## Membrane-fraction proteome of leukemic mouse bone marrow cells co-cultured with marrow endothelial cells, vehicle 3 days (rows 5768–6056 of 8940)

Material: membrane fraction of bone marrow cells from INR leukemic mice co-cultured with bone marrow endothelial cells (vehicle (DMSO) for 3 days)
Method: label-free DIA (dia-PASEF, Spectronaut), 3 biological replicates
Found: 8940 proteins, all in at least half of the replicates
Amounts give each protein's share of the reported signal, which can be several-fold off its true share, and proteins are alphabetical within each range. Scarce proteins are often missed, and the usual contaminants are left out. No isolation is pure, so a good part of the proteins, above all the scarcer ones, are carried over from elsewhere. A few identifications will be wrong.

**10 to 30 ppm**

| symbol | name | known location |
| --- | --- | --- |
| Abcb1a | ATP-dependent translocase ABCB1 | cell membrane and apical cell membrane |
| Abhd14a | Protein ABHD14A | cytoplasm and membrane |
| Adipor1 | Adiponectin receptor protein 1 | cell membrane |
| Afap1l1 | Actin filament-associated protein 1-like 1 | cytoplasm and cell projection |
| Agap2 | Arf-GAP with GTPase, ANK repeat and PH domain-containing protein 2 | cytoplasm and nucleus |
| Alcam | CD166 antigen | cell membrane and cell projection |
| Alkbh6 | Probable RNA/DNA demethylase ALKBH6 | cytoplasm and nucleus |
| Antxr1 | Anthrax toxin receptor 1 | cell membrane and cell projection |
| Aplf | Aprataxin and PNK-like factor | nucleus and chromosome |
| Asf1b | Histone chaperone ASF1B | nucleus and cytoplasm |
| Atg5 | Autophagy protein 5 | cytoplasm and preautophagosomal structure membrane |
| Atr | Serine/threonine-protein kinase ATR | nucleus and chromosome |
| B4galt5 | Beta-1,4-galactosyltransferase 5 | Golgi |
| Baiap2 | BAR/IMD domain-containing adapter protein 2 | cytoplasm and membrane |
| Bbx | HMG box transcription factor BBX | nucleus |
| Bcas3 | BCAS3 microtubule associated cell migration factor | nucleus and cytoplasm |
| Brap | BRCA1-associated protein | cytoplasm |
| Brd7 | Bromodomain-containing protein 7 | nucleus and chromosome |
| Bub1 | Mitotic checkpoint serine/threonine-protein kinase BUB1 | nucleus and chromosome |
| Bud31 | Protein BUD31 homolog | nucleus |
| Cdca3 | Cell division cycle-associated protein 3 | cytoplasm and cytosol |
| Cdh2 | Cadherin-2 | cell membrane and sarcolemma |
| Cdk13 | Cyclin-dependent kinase 13 | nucleus |
| Cep131 | Centrosomal protein of 131 kDa | cytoplasm and cytoskeleton |
| Chek1 | Serine/threonine-protein kinase Chk1 | nucleus and chromosome |
| Cnot11 | CCR4-NOT transcription complex subunit 11 | cytoplasm and nucleus |
| Csnk1g2 | Casein kinase I isoform gamma-2 | cytoplasm and cell cortex |
| Cyb5d2 | Neuferricin | secreted |
| Cyld | Ubiquitin carboxyl-terminal hydrolase CYLD | cytoplasm and perinuclear region |
| Ddah1 | N(G),N(G)-dimethylarginine dimethylaminohydrolase 1 |  |
| Ddx47 | Probable ATP-dependent RNA helicase DDX47 | nucleus and nucleolus |
| Dennd6a | Protein DENND6A | recycling endosome and cytoplasm |
| Desi2 | Deubiquitinase DESI2 | cytoplasm |
| Dimt1 | Dimethyladenosine transferase | nucleus and nucleoplasm |
| Dip2a | Disco-interacting protein 2 homolog A | cell membrane and mitochondrion |
| Dmap1 | DNA methyltransferase 1-associated protein 1 | nucleus and cytoplasm |
| Dmxl2 | DmX-like protein 2 | cytoplasmic vesicle and secretory vesicle |
| Dnajb9 | DnaJ homolog subfamily B member 9 | endoplasmic reticulum |
| Dusp12 | Dual specificity protein phosphatase 12 | nucleus and cytoplasm |
| Dvl2 | Segment polarity protein dishevelled homolog DVL-2 | cell membrane and cytoplasm |
| Evi2b | Protein EVI2B | membrane |
| Extl3 | Exostosin-like 3 | endoplasmic reticulum and Golgi |
| Faim | Fas apoptotic inhibitory molecule 1 | cytoplasm |
| Fas | Tumor necrosis factor receptor superfamily member 6 | cell membrane and membrane raft |
| Fdxacb1 | Ferredoxin-fold anticodon-binding domain-containing protein 1 homolog |  |
| Fmo2 | Dimethylaniline monooxygenase [N-oxide-forming] 2 | microsome membrane and endoplasmic reticulum |
| Fxn | Frataxin, mitochondrial | mitochondrion and cytoplasm |
| Gbp2 | Guanylate-binding protein 2 | cytoplasmic vesicle membrane and Golgi |
| Gck | Hexokinase-4 | cytoplasm and nucleus |
| Gstm4 | Glutathione S-transferase Mu 4 | cytoplasm |
| Gtf3c2 | General transcription factor 3C polypeptide 2 | nucleus |
| Haghl | Hydroxyacylglutathione hydrolase-like protein |  |
| Haus8 | HAUS augmin-like complex subunit 8 | cytoplasm and cytoskeleton |
| Hps6 | BLOC-2 complex member HPS6 | microsome membrane and cytoplasm |
| Il6ra | Interleukin-6 receptor subunit alpha | cell membrane and secreted |
| Iqsec2 | IQ motif and SEC7 domain-containing protein 2 | cytoplasm |
| Kdelr3 | ER lumen protein-retaining receptor 3 | endoplasmic reticulum and Golgi |
| Kiaa1671 | Uncharacterized protein KIAA1671 |  |
| Kif16b | Kinesin-like protein KIF16B | cytoplasm and cytoskeleton |
| Klhdc4 | Kelch domain-containing protein 4 |  |
| Kmt5c | Histone-lysine N-methyltransferase KMT5C | nucleus and chromosome |
| Lrrc20 | Leucine-rich repeat-containing protein 20 |  |
| Lsm1 | U6 snRNA-associated Sm-like protein LSm1 | cytoplasm and p-body |
| Lsm11 | U7 snRNA-associated Sm-like protein LSm11 | nucleus |
| Ltb4r | Leukotriene B4 receptor 1 | cell membrane |
| Ly96 | Lymphocyte antigen 96 | secreted and extracellular space |
| Mafg | Transcription factor MafG | nucleus |
| Mark3 | MAP/microtubule affinity-regulating kinase 3 | cell membrane and cell projection |
| Mbd2 | Methyl-CpG-binding domain protein 2 | nucleus and chromosome |
| Mettl14 | N(6)-adenosine-methyltransferase non-catalytic subunit METTL14 | nucleus |
| Mettl18 | Histidine protein methyltransferase 1 homolog | cytoplasm and cytosol |
| Mga | MAX gene-associated protein | nucleus |
| Mphosph6 | M-phase phosphoprotein 6 | nucleus and nucleolus |
| Mphosph8 | M-phase phosphoprotein 8 | nucleus and chromosome |
| Mrpl40 | Large ribosomal subunit protein mL40 | mitochondrion |
| Mrpl41 | Large ribosomal subunit protein mL41 | mitochondrion |
| Msh3 | DNA mismatch repair protein Msh3 |  |
| N4bp1 | NEDD4-binding protein 1 | cytoplasm and cytosol |
| Nphp3 | Nephrocystin-3 | cell projection and cilium |
| Oip5 | Protein Mis18-beta | nucleus and chromosome |
| P3h3 | Prolyl 3-hydroxylase 3 | endoplasmic reticulum |
| P3h4 | Endoplasmic reticulum protein SC65 | endoplasmic reticulum |
| Parp10 | Protein mono-ADP-ribosyltransferase PARP10 | cytoplasm and nucleus |
| Parvb | Beta-parvin | cell junction and focal adhesion |
| Pex2 | Peroxisome biogenesis factor 2 | peroxisome |
| Pik3ca | Phosphatidylinositol 4,5-bisphosphate 3-kinase catalytic subunit alpha isoform |  |
| Pip5k1a | Phosphatidylinositol 4-phosphate 5-kinase type-1 alpha | cell membrane and cytoplasm |
| Pknox1 | Homeobox protein PKNOX1 | nucleus |
| Plcd1 | 1-phosphatidylinositol 4,5-bisphosphate phosphodiesterase delta-1 |  |
| Plekhm2 | Pleckstrin homology domain-containing family M member 2 | cytoplasm and lysosome |
| Plxna2 | Plexin-A2 | cell membrane |
| Plxnc1 | Plexin-C1 | membrane |
| Prkd3 | Serine/threonine-protein kinase D3 | cytoplasm and membrane |
| Prorsd1 | Prolyl-tRNA synthetase associated domain-containing protein 1 |  |
| Prpf18 | Pre-mRNA-splicing factor 18 | nucleus |
| Psme3ip1 | PSME3-interacting protein | nucleus |
| Ptrhd1 | Putative peptidyl-tRNA hydrolase PTRHD1 |  |
| Pyhin1 | Pyrin and HIN domain-containing protein 1 | nucleus |
| Q3TEI4 | Uncharacterized protein C15orf39 homolog |  |
| Rab34 | Ras-related protein Rab-34 | cytoplasm and Golgi |
| Rbm15b | Putative RNA-binding protein 15B | nucleus and nucleoplasm |
| Rbm5 | RNA-binding protein 5 | nucleus |
| Rnf126 | E3 ubiquitin-protein ligase RNF126 | cytoplasm and nucleus |
| Rnf25 | E3 ubiquitin-protein ligase RNF25 | cytoplasm |
| Rnf5 | E3 ubiquitin-protein ligase RNF5 | cell membrane and mitochondrion |
| Rpl36 | Large ribosomal subunit protein eL36 | cytoplasm and cytosol |
| Rprd1a | Regulation of nuclear pre-mRNA domain-containing protein 1A | nucleus |
| Rybp | RING1 and YY1-binding protein | nucleus and cytoplasm |
| Scnm1 | Sodium channel modifier 1 | nucleus and nucleoplasm |
| Selp | P-selectin | cell membrane |
| Selplg | P-selectin glycoprotein ligand 1 | cell membrane |
| Sla | Src-like-adapter | cytoplasm and endosome |
| Slc25a29 | Mitochondrial basic amino acids transporter | mitochondrion |
| Slc9a7 | Sodium/hydrogen exchanger 7 | Golgi and recycling endosome membrane |
| Spin1 | Spindlin-1 | nucleus and cytoplasm |
| Spout1 | 28S rRNA (uridine-N(3))-methyltransferase | cytoplasm and cytoskeleton |
| Tab2 | TGF-beta-activated kinase 1 and MAP3K7-binding protein 2 | membrane and endosome membrane |
| Tanc1 | Protein TANC1 | postsynaptic density |
| Tasor | Protein TASOR | nucleus and chromosome |
| Tbck | TBC domain-containing protein kinase-like protein | cytoplasm and cytoskeleton |
| Tent5a | Terminal nucleotidyltransferase 5A | cytoplasm |
| Tgfbr3 | Transforming growth factor beta receptor type 3 | cell membrane and secreted |
| Tgm2 | Protein-glutamine gamma-glutamyltransferase 2 | cytoplasm and cytosol |
| Tia1 | Cytotoxic granule associated RNA binding protein TIA1 | nucleus and cytoplasm |
| Tifa | TRAF-interacting protein with FHA domain-containing protein A | cytoplasm |
| Tmcc1 | Transmembrane and coiled-coil domains protein 1 | endoplasmic reticulum |
| Tmco3 | Transmembrane and coiled-coil domain-containing protein 3 | membrane |
| Tmem208 | Transmembrane protein 208 | endoplasmic reticulum |
| Tmem67 | Meckelin | cell membrane and endoplasmic reticulum |
| Tmlhe | Trimethyllysine dioxygenase, mitochondrial | mitochondrion |
| Tnfsf9 | Tumor necrosis factor ligand superfamily member 9 | membrane |
| Trmt5 | tRNA (guanine(37)-N(1))-methyltransferase | mitochondrion and nucleus |
| Tsen34 | tRNA-splicing endonuclease subunit Sen34 | nucleus and nucleolus |
| Ttf1 | Transcription termination factor 1 | nucleus and nucleolus |
| Tubb4a | Tubulin beta-4A chain | cytoplasm and cytoskeleton |
| Tyw5 | tRNA wybutosine-synthesizing protein 5 |  |
| Ubqln4 | Ubiquilin-4 | nucleus and cytoplasm |
| Ubr7 | Putative E3 ubiquitin-protein ligase UBR7 |  |
| Unc119 | Protein unc-119 homolog A | cytoplasm and cytoskeleton |
| Ung | Uracil-DNA glycosylase | mitochondrion and nucleus |
| Upp1 | Uridine phosphorylase 1 |  |
| Usp46 | Ubiquitin carboxyl-terminal hydrolase 46 | cytoplasm |
| Wdr45 | WD repeat domain phosphoinositide-interacting protein 4 | preautophagosomal structure and cytoplasm |
| Ypel5 | Protein yippee-like 5 | nucleus and cytoplasm |
| Ythdf1 | YTH domain-containing family protein 1 | cytoplasm and p-body |
| Yy1 | Transcriptional repressor protein YY1 | nucleus and cytoplasm |
| Zbtb7a | Zinc finger and BTB domain-containing protein 7A | nucleus |
| Zdhhc16 | Palmitoyltransferase ZDHHC16 | endoplasmic reticulum |
| Zftraf1 | Zinc finger TRAF-type-containing protein 1 | cytoplasm and perinuclear region |
| Znrd2 | Protein ZNRD2 | cytoplasm |

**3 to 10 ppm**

| gene | protein | known location |
| --- | --- | --- |
| Aagab | Alpha- and gamma-adaptin-binding protein p34 | cytoplasm and cytosol |
| Abitram | Protein Abitram | nucleus and cell projection |
| Abt1 | Activator of basal transcription 1 | nucleus and nucleolus |
| Adcy3 | Adenylate cyclase type 3 | cell membrane and cell projection |
| Aftph | Aftiphilin | cytoplasm and perinuclear region |
| Aga | N(4)-(beta-N-acetylglucosaminyl)-L-asparaginase | lysosome |
| Ammecr1l | AMMECR1-like protein |  |
| Ap4b1 | AP-4 complex subunit beta-1 | Golgi |
| Arhgap11a | Rho GTPase-activating protein 11A | nucleus |
| Arl10 | ADP-ribosylation factor-like protein 10 |  |
| Arnt | Aryl hydrocarbon receptor nuclear translocator | nucleus |
| Atg14 | Beclin 1-associated autophagy-related key regulator | cytoplasm and endoplasmic reticulum |
| Brd8 | Bromodomain-containing protein 8 | nucleus |
| Brpf1 | Peregrin | nucleus and chromosome |
| Bscl2 | Seipin | endoplasmic reticulum and lipid droplet |
| C5ar1 | C5a anaphylatoxin chemotactic receptor 1 | cell membrane and cytoplasmic vesicle |
| Ccdc126 | Coiled-coil domain-containing protein 126 | secreted |
| Cdca5 | Sororin | nucleus and chromosome |
| Cdk19 | Cyclin-dependent kinase 19 | cytoplasm and perinuclear region |
| Chil3 | Chitinase-like protein 3 | secreted and rough endoplasmic reticulum lumen |
| Chkb | Choline/ethanolamine kinase |  |
| Cklf | Chemokine-like factor | membrane |
| Cops7b | COP9 signalosome complex subunit 7b | cytoplasm and nucleus |
| Cracr2a | EF-hand calcium-binding domain-containing protein 4B | cytoplasm and cytoskeleton |
| Crip1 | Cysteine-rich protein 1 |  |
| Ctnna2 | Catenin alpha-2 | cell membrane and cytoplasm |
| Cyp2j6 | Cytochrome P450 2J6 | endoplasmic reticulum and microsome membrane |
| Dennd3 | DENN domain-containing protein 3 | cytoplasm |
| Diaph2 | Protein diaphanous homolog 2 |  |
| Dock1 | Dedicator of cytokinesis protein 1 | cytoplasm and membrane |
| Dop1b | Protein DOP1B | early endosome membrane and Golgi |
| Elane | Neutrophil elastase |  |
| Elf1 | ETS-related transcription factor Elf-1 | nucleus |
| Elp6 | Elongator complex protein 6 | cytoplasm and nucleus |
| Engase | Cytosolic endo-beta-N-acetylglucosaminidase | cytoplasm and cytosol |
| Fchsd2 | F-BAR and double SH3 domains protein 2 | cytoplasm and cell junction |
| Fzd1 | Frizzled-1 | cell membrane |
| Ganc | Neutral alpha-glucosidase C |  |
| Gemin7 | Gem-associated protein 7 | nucleus and nucleoplasm |
| Gins4 | DNA replication complex GINS protein SLD5 | nucleus and chromosome |
| Gorab | RAB6-interacting golgin | cytoplasm and Golgi |
| Gpn1 | GPN-loop GTPase 1 | cytoplasm and nucleus |
| H2-Aa | H-2 class II histocompatibility antigen, A-B alpha chain | membrane |
| Homer3 | Homer protein homolog 3 | cytoplasm and postsynaptic density |
| Ing2 | Inhibitor of growth protein 2 | nucleus |
| Inpp4a | Inositol polyphosphate-4-phosphatase type I A | early endosome membrane and recycling endosome membrane |
| Ints6 | Integrator complex subunit 6 | nucleus and chromosome |
| Irgq | Immunity-related GTPase family Q protein | lysosome and cytoplasmic vesicle |
| Jpt1 | Jupiter microtubule associated homolog 1 | nucleus and cytoplasm |
| Kif4 | Chromosome-associated kinesin KIF4 | nucleus and chromosome |
| Kirrel1 | Kin of IRRE-like protein 1 | cell membrane |
| Klhl9 | Kelch-like protein 9 |  |
| Kmt2c | Histone-lysine N-methyltransferase 2C | nucleus |
| Knl1 | Outer kinetochore KNL1 complex subunit KNL1 | nucleus and chromosome |
| L1cam | Neural cell adhesion molecule L1 | cell membrane and cell projection |
| Limd2 | LIM domain-containing protein 2 | cytoplasm and nucleus |
| Lrrk1 | Leucine-rich repeat serine/threonine-protein kinase 1 | cytoplasm and cell membrane |
| Mak16 | Protein MAK16 homolog | nucleus and nucleolus |
| Map1lc3b | Microtubule-associated protein 1 light chain 3 beta | cytoplasmic vesicle and autophagosome membrane |
| Marf1 | Meiosis regulator and mRNA stability factor 1 | peroxisome |
| Med4 | Mediator of RNA polymerase II transcription subunit 4 | nucleus |
| Mettl21A | Protein N-lysine methyltransferase METTL21A | cytoplasm |
| Mier1 | Mesoderm induction early response protein 1 | nucleus |
| Mink1 | Misshapen-like kinase 1 | cytoplasm and postsynaptic density |
| Mmtag2 | Multiple myeloma tumor-associated protein 2 homolog |  |
| Ms4a6c | Membrane-spanning 4-domains subfamily A member 6C | membrane |
| Mtfr2 | Mitochondrial fission regulator 2 | mitochondrion |
| Mtmr14 | Phosphatidylinositol-3,5-bisphosphate 3-phosphatase MTMR14 | cytoplasm |
| Mtss1 | Protein MTSS 1 | cytoplasm and cytoskeleton |
| Mysm1 | Deubiquitinase MYSM1 | nucleus and cytoplasm |
| Naa35 | N-alpha-acetyltransferase 35, NatC auxiliary subunit | cytoplasm |
| Ncaph2 | Condensin-2 complex subunit H2 | nucleus |
| Ncoa5 | Nuclear receptor coactivator 5 | nucleus |
| Nenf | Neudesin | secreted and extracellular space |
| Nubp1 | Cytosolic Fe-S cluster assembly factor NUBP1 | cytoplasm and nucleus |
| Ogfod1 | Prolyl 3-hydroxylase OGFOD1 | cytoplasm and nucleus |
| Pbx3 | Pre-B-cell leukemia transcription factor 3 | nucleus |
| Pdcd2 | Programmed cell death protein 2 | nucleus |
| Pear1 | Platelet endothelial aggregation receptor 1 | cell membrane and cell projection |
| Pex5 | Peroxisomal targeting signal 1 receptor | cytoplasm and cytosol |
| Pgghg | Protein-glucosylgalactosylhydroxylysine glucosidase |  |
| Phf2 | Lysine-specific demethylase PHF2 | nucleus and nucleolus |
| Phka2 | Phosphorylase b kinase regulatory subunit alpha, liver isoform | cell membrane |
| Phykpl | 5-phosphohydroxy-L-lysine phospho-lyase | mitochondrion |
| Pik3ip1 | Phosphoinositide-3-kinase-interacting protein 1 | cell membrane |
| Pik3r2 | Phosphatidylinositol 3-kinase regulatory subunit beta |  |
| Pilrb | Paired immunoglobulin-like type 2 receptor beta | membrane |
| Pkd1 | Polycystin-1 | cell membrane and cell projection |
| Plekha1 | Pleckstrin homology domain-containing family A member 1 | cytoplasm and cell membrane |
| Plppr3 | Phospholipid phosphatase-related protein type 3 | membrane |
| Ppm1l | Protein phosphatase 1L | membrane |
| Ptprf | Receptor-type tyrosine-protein phosphatase F | membrane |
| Pus3 | tRNA pseudouridine(38/39) synthase | nucleus |
| Rbm12b2 | RNA-binding protein 12B-B |  |
| Riok1 | Serine/threonine-protein kinase RIO1 | cytoplasm and cytosol |
| Riok3 | Serine/threonine-protein kinase RIO3 | cytoplasm |
| Rnaseh1 | Ribonuclease H1 | cytoplasm |
| Rnf123 | E3 ubiquitin-protein ligase RNF123 | cytoplasm |
| Rsrc1 | Serine/Arginine-related protein 53 | nucleus and cytoplasm |
| Rusc1 | AP-4 complex accessory subunit RUSC1 | cytoplasm and nucleus |
| S100a9 | Protein S100-A9 | secreted and cytoplasm |
| S100pbp | S100P-binding protein | nucleus |
| Sde2 | Splicing regulator SDE2 | nucleus and cytoplasm |
| Septin4 | Septin-4 | cytoplasm and cell projection |
| Serpine2 | Glia-derived nexin | secreted and extracellular space |
| Setd2 | Histone-lysine N-methyltransferase SETD2 | nucleus and chromosome |
| Sgta | Small glutamine-rich tetratricopeptide repeat-containing protein alpha | cytoplasm and nucleus |
| Slc25a14 | Brain mitochondrial carrier protein 1 | mitochondrion |
| Slc7a11 | Cystine/glutamate transporter | cell membrane and cell projection |
| Smap | Small acidic protein |  |
| Smyd2 | N-lysine methyltransferase SMYD2 | cytoplasm and cytosol |
| Sp3 | Transcription factor Sp3 | nucleus and pml body |
| Spg11 | Spatacsin | cytoplasm and cytosol |
| Srfbp1 | Serum response factor-binding protein 1 | cytoplasm and perinuclear region |
| Ssh2 | Protein phosphatase Slingshot homolog 2 | cytoplasm and cytoskeleton |
| Tafazzin | Tafazzin | mitochondrion |
| Tango6 | Transport and Golgi organization protein 6 homolog | membrane |
| Tbcel | Tubulin-specific chaperone cofactor E-like protein | cytoplasm and cytoskeleton |
| Tcf3 | Transcription factor E2-alpha | nucleus |
| Tle4 | Transducin-like enhancer protein 4 | nucleus |
| Tmem128 | Transmembrane protein 128 | membrane |
| Tmem237 | Transmembrane protein 237 | membrane and cell projection |
| Tmem9 | Proton-transporting V-type ATPase complex assembly regulator TMEM9 | lysosome and late endosome membrane |
| Tnfrsf10b | Tumor necrosis factor receptor superfamily member 10B | membrane |
| Trappc10 | Trafficking protein particle complex subunit 10 | Golgi |
| Trmt10a | tRNA methyltransferase 10 homolog A | nucleus and nucleolus |
| Tubgcp6 | Gamma-tubulin complex component 6 | cytoplasm and cytoskeleton |
| Ube2t | Ubiquitin-conjugating enzyme E2 T | nucleus |
| Usp30 | Ubiquitin carboxyl-terminal hydrolase 30 | mitochondrion |
| Wdr13 | WD repeat-containing protein 13 | nucleus |
| Wdr46 | WD repeat-containing protein 46 | nucleus and nucleolus |
| Wdr90 | WD repeat-containing protein 90 | cytoplasm and cytoskeleton |
| Xpc | DNA repair protein complementing XP-C cells homolog | nucleus and chromosome |
| Xrcc4 | DNA repair protein XRCC4 | nucleus and chromosome |
| Ydjc | Carbohydrate deacetylase |  |
| Yeats2 | YEATS domain-containing protein 2 | nucleus |
| Zbtb8os | Protein archease |  |
| Zfp646 | Zinc finger protein 646 |  |
| Zfyve26 | Zinc finger FYVE domain-containing protein 26 | cytoplasm and cytoskeleton |